## ACSF2 – Medium-chain acyl-CoA ligase ACSF2, mitochondrial in Sus scrofa [A0A287B7S7]

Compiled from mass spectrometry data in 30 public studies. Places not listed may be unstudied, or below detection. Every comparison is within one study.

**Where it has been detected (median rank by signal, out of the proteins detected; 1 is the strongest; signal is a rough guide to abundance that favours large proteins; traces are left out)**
anterior pituitary cells; no. 180 of 6400 (1 study)
left ventricle; no. 310 of 5000 (1 study)
right ventricle; no. 340 of 5000 (1 study)
right atrium; no. 380 of 5200 (1 study)
left atrium; no. 400 of 5200 (1 study)
heart; no. 350 of 2400 (1 study)
stomach fundus; no. 400 of 2400 (1 study)
kidney; no. 520 of 3300 (1 study)
heart; no. 350 of 1400 (1 study)
heart left ventricle; no. 530 of 2400 (2 studies, 440 to 620)
peripheral blood mononuclear cells; no. 580 of 2800 (1 study)
liver; no. 840 of 5600 (1 study)
jejunum; no. 400 of 1300 (1 study)
glomerulus; no. 430 of 1400 (1 study)
pancreas; no. 1100 of 6500 (2 studies, 900 to 1400)
jejunum (Sus scrofa domesticus with Porcine epidemic diarrhea virus); no. 510 of 1300 (1 study)
pancreatic ductal organoids; no. 1300 of 8300 (1 study)
lung; no. 980 of 4200 (2 studies, 840 to 1100)
lung; no. 1000 of 4600 (1 study)
caudate nucleus; no. 1100 of 5100 (1 study)
IPEC-J2 cells; no. 700 of 2000 (1 study)
granulosa cells; no. 970 of 3700 (2 studies, 570 to 1400)
IPEC-J2 cells (Sus scrofa with Salmonella enterica); no. 740 of 2100 (1 study)
airway leukocytes; no. 800 of 2400 (1 study)
lung lower lobe; no. 920 of 3200 (1 study)
lung upper lobe; no. 890 of 2900 (1 study)
cerebral cortex; no. 1100 of 4600 (1 study)
proximal colon; no. 1100 of 3500 (1 study)
vocal fold; no. 740 of 1600 (1 study)
distal colon; no. 1100 of 3200 (1 study)
ileum; no. 1200 of 3300 (1 study)
breast; no. 980 of 2200 (1 study)
small intestine submucosa; no. 790 of 1300 (1 study)
stomach pylorus; no. 1200 of 3000 (1 study)
duodenum; no. 1500 of 3500 (1 study)
pituitary gland; no. 2200 of 6400 (1 study)
jejunum; no. 1700 of 3500 (1 study)
cecum; no. 1900 of 3500 (1 study)
endometrium; no. 2400 of 5100 (1 study)
longissimus dorsi muscle; no. 2400 of 5100 (1 study)

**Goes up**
Duchenne muscular dystrophy model (DMD exon 52 deletion) vs wild type, in skeletal muscle (tibialis cranialis) of 3.5-month-old pigs: 1.9× (n=3)

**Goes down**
240 days vs 60 days of age, in backfat of Ningxiang barrow pigs: 1.4× (n=3)
360 days vs 60 days of age, in backfat of Ningxiang barrow pigs: 1.5× (n=3)
6 months vs 0 months old, small-body Lijiang pigs, in longissimus dorsi muscle of small-body Lijiang pigs: 2× (n=3)